**bacG (NADPH-dependent reductase BacG) in Bacillus subtilis**

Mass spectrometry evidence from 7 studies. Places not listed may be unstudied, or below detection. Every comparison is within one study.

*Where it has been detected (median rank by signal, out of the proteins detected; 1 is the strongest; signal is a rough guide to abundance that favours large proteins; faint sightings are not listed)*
  pellicle biofilm [no. 380 of 2500 (1 study)]
  spores and germinating cells [no. 460 of 1500 (1 study)]
  cultured cells [no. 860 of 1700 (4 studies, 450 to 1100)]

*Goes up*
  Bacillus subtilis PY79 wild-type cells | 3% ethanol (60 min) vs untreated | quantified only in WT ethanol (n=3)
  Bacillus subtilis PY79 cells with clean deletion of rsbRA-rsbS and all other stressosome components | 3% ethanol (60 min) vs untreated, in stressosome deletion strain | 5.7x (n=3)
  Bacillus subtilis PY79 cells with stop codons in rsbRA and rsbS and deletion of other stressosome components | 3% ethanol (60 min) vs untreated, in rsbRA/rsbS stop-codon strain | 6.2x (n=3)
  Bacillus subtilis 168 cells grown in LB | transition phase vs late exponential phase, wild type | 2.6x (n=4)
  pellicle biofilm of Bacillus subtilis NCIB 3610 | 20 h vs 8 h of biofilm growth | 3.8x (n=3)
  pellicle biofilm of Bacillus subtilis NCIB 3610 | 32 h vs 8 h of biofilm growth | 4.3x (n=3)